ACACA – Acetyl-CoA carboxylase 1, Sus scrofa

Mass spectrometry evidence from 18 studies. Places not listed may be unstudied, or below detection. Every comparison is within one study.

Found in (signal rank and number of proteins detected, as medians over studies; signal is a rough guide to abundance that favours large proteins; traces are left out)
anterior pituitary cells — #360 of 6400 (1 study)
breast — #220 of 2200 (1 study)
IPEC-J2 cells — #330 of 2000 (1 study)
IPEC-J2 cells (Sus scrofa with Salmonella enterica) — #370 of 2100 (1 study)
ileal contents — #150 of 270 (1 study)
caudate nucleus — #1300 of 5100 (1 study)
pancreatic ductal organoids — #1700 of 8300 (1 study)
cerebral cortex — #1500 of 4600 (1 study)
liver — #1700 of 3700 (2 studies, 1100 to 2300)
endometrium — #2300 of 5100 (1 study)
peripheral blood mononuclear cells — #1900 of 2800 (1 study)
granulosa cells — #2300 of 4300 (1 study)
pituitary gland — #3100 of 6400 (1 study)
lung — #3100 of 6100 (1 study)
pancreas — #3300 of 6500 (2 studies, 2800 to 3900)
lung — #2900 of 4600 (1 study)
right atrium — #3200 of 5200 (1 study)

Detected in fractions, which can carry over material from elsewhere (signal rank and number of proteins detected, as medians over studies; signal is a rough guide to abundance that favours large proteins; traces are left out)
breast, decellularized extracellular matrix — #100 of 1300 (1 study)

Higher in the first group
6 months vs 0 months old, large-body Lijiang pigs — longissimus dorsi muscle of large-body Lijiang pigs — 3.5× (n=3)